# ygeR Uncharacterized lipoprotein YgeR, Escherichia coli

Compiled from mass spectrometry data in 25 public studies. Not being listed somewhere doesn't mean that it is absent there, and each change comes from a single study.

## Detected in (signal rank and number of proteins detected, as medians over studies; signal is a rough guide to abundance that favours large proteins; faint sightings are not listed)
* cultured cells  no. 1300 of 2200 (19 studies, middle half 1000 to 1500)

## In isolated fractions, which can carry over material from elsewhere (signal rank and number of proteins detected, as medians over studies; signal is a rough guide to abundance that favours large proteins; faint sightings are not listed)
* cultured cells, extracellular vesicles  no. 52 of 580 (1 study)
* cultured cells, membrane vesicles, gradient fraction 10  no. 150 of 1100 (1 study)
* cultured cells, membrane vesicles  no. 200 of 1500 (1 study)
* cultured cells, membrane vesicles, gradient fraction 8  no. 270 of 2000 (1 study)
* cultured cells, membrane vesicles, gradient fraction 7  no. 330 of 2000 (1 study)
* cultured cells, membrane vesicles, gradient fraction 11  no. 330 of 1900 (1 study)
* cultured cells, membrane vesicles, gradient fraction 6  no. 430 of 2000 (1 study)
* cultured cells, membranes  no. 390 of 1600 (2 studies, 300 to 490)

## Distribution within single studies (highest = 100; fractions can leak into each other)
* fractions of cultured cells: membrane vesicles 100, membrane vesicles, gradient fraction 10 96, membrane vesicles, gradient fraction 8 93, membrane vesicles, gradient fraction 7 73, down to membrane vesicles, gradient fraction 3 18
* fractions of cultured cells: Tris/SDS-soluble fraction 100

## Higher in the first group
* Escherichia coli K-12 cells growing in LB; 90 min outgrowth vs stationary phase (0 min): 5.5-fold (n=2)

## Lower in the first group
* Escherichia coli W3110 Δrha cells carrying a rhamnose-inducible expression vector, grown in LB; periplasmic hGH production (OmpA signal peptide) vs empty vector: quantified only in empty vector (n=3)

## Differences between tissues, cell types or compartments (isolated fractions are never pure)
* Escherichia coli K-12 MG1655 cells grown in LB to early stationary phase; Tris/SDS-soluble fraction vs Tris-soluble fraction: quantified only in SDS-soluble (n=3)
* Escherichia coli cultured cells; outer membrane vesicles vs parent whole bacteria: quantified only in OMVs (n=3)